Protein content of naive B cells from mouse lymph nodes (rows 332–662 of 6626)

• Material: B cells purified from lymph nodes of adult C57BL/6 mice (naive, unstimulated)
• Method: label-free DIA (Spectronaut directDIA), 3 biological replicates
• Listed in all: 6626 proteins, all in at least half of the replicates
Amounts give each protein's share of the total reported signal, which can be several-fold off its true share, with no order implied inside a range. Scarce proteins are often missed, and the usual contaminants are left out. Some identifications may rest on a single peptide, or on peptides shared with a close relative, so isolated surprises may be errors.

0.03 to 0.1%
• Acadl
• Acat1
• Acin1
• Actn1
• Actr3b
• Adh5
• Anxa5
• Ap1b1
• Arhgap45
• Arpc5
• Atp5pb
• Atp5pd
• Bin1
• Canx
• Capza2
• Cd22
• Cnn2
• Cnn3
• Cnp
• Copa
• Coro1c
• Coro7
• Cox4i1
• Cse1l
• Cycs
• Ddb1
• Ddx1
• Dkc1
• Dnajc9
• Dnm2
• Dock8
• Eif3a
• Eml4
• Ephx1
• Eprs1
• Etfa
• Fis1
• Fus
• Ganab
• Grb2
• Hadhb
• Hnrnpul1
• Hsph1
• Ighd
• Impa1
• Lasp1
• Mtco2
• Mthfd1l
• Myl6
• Myo1c
• Nap1l1
• Nup210
• Ogdh
• Pa2g4
• Pdia6
• Pds5b
• Phgdh
• Plec
• Pnp
• Ppp1cc
• Prdx2
• Prdx6
• Prkcb
• Psma2
• Psma3
• Psma4
• Psmb1
• Psmd2
• Ptk2b
• Rab11b
• Rab6a
• Raly
• Rbbp4
• Rnh1
• Rpl10a
• Rpl11
• Rpl17
• Rpl18a
• Rpl22
• Rpl23a
• Rpl24
• Rpl26
• Rpl28
• Rpl4
• Rpl7
• Rpn2
• Rps14
• Rps15a
• Rps17
• Rps19
• Rps20
• Rps23
• Ruvbl2
• Sdha
• Serbp1
• Sf3a1
• Smc3
• Snd1
• Snrpd1
• Sp100
• Sp110
• Srrt
• Srsf7
• Ssrp1
• Sumo3
• Supt16h
• Tap2
• Tcea1
• Tpr
• Tuba4a
• Tubb5
• U2af2
• Uba2
• Uqcrc1
• Usp5
• Vasp
• Vdac1
• Vdac3

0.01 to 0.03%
• Acaa2
• Actl6a
• Add1
• Add3
• Aldh9a1
• Anp32e
• Anxa11
• Anxa7
• Arcn1
• Arhgap17
• Arhgap25
• Arpc5l
• Atp1a1
• Atp5f1c
• Atp5mf
• Bank1
• Baz1b
• Blvrb
• Btk
• Bub3
• Capn1
• Cat
• Ccar2
• Cd180
• Cd79a
• Cdc5l
• Celf2
• Chd4
• Cmpk1
• Cndp2
• Cnot1
• Copb1
• Copb2
• Coro1b
• Cox6b1
• Cox6c
• Cpne1
• Cpsf6
• Crip1
• Cybc1
• Cyfip2
• Dazap1
• Ddost
• Ddx46
• Ddx6
• Dld
• Dnajc13
• Dnpep
• Dpp3
• Eci1
• Eif2s1
• Eif2s3y
• Eif3b
• Eif3c
• Elmo1
• Erp29
• Esd
• Etfb
• Evl
• Ewsr1
• Fasn
• Fen1
• Fkbp4
• G6pdx
• Gart
• Gcn1
• Gimap7
• Git2
• Glod4
• Glyr1
• Gnb1
• Got1
• Gpd2
• Gvin1
• H2-Eb1
• H3c2
• Hdac1
• Hdgf
• Hk1
• Hprt1
• Hyou1
• Idh3a
• Ikzf3
• Ilf2
• Ilf3
• Immt
• Ipo5
• Itpr3
• Limd2
• Lnpep
• Lrpprc
• Luc7l2
• Lyn
• Macf1
• Mapre1
• Mecp2
• Mndal
• Mta2
• Mthfd1
• Naca
• Nckap1l
• Ndufs1
• Nme1
• Nsf
• Nsfl1c
• Pak2
• Pcna
• Pdcd4
• Pdcd6ip
• Pdha1
• Pds5a
• Pfkl
• Pgls
• Pitpna
• Polr2a
• Polr2b
• Ppp2cb
• Ppp3ca
• Prdx3
• Prep
• Prkar1a
• Prmt1
• Prpf6
• Prps1
• Psip1
• Psma5
• Psmb10
• Psmb2
• Psmb3
• Psmb4
• Psmb8
• Psmc2
• Psmc3
• Psmc6
• Psmd1
• Psmd11
• Psmd3
• Ptges3
• Puf60
• Rab14
• Ranbp2
• Rars1
• Raver1
• Rbm3
• Rbm39
• Rcc1
• Rhog
• Rigi
• Rnf213
• Rpl21
• Rpl27a
• Rpl31
• Rpl35
• Rpl35a
• Rpl36
• Rpl9
• Rps10
• Rps21
• Rps26
• Rps28
• Rtcb
• Ruvbl1
• Sae1
• Safb
• Sars1
• Sart3
• Selenoh
• Septin1
• Septin7
• Sf1
• Sf3a3
• Sh3kbp1
• Shmt2
• Slc25a11
• Slc25a12
• Smu1
• Snrnp70
• Snrpa
• Snrpa1
• Snrpb
• Snrpe
• Srrm2
• Srsf4
• St13
• Stk10
• Stk24
• Sun2
• Supt5h
• Syncrip
• Taf15
• Tap1
• Thrap3
• Tmod3
• Tomm34
• Top1
• Tpm4
• Tpt1
• Tra2b
• Trnt1
• Tubb6
• Twf2
• U2af1l4
• Ube2l3
• Ube2v1
• Ubtf
• Usp7
• Vav1
• Vps35
• Vrk1
• Xrn2
• Ybx1
• Ywhag
• Ywhah